== Chlorocebus sabaeus SEC62 – SEC62 homolog, preprotein translocation factor [A0A0D9RJR1] ==

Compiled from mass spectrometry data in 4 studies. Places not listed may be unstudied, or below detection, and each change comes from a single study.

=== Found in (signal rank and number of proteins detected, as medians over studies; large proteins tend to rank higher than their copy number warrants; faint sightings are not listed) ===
  COS-7 cells — rank 1200 of 7900 (1 study)
  Vero E6 cells (Chlorocebus sabaeus with Severe acute respiratory syndrome coronavirus 2) — rank 1200 of 4400 (3 studies, 840 to 2700)

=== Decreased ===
  SARS-CoV-2 infection (24 h) vs mock — Vero E6 African green monkey kidney cells — 1.5-fold (n=3)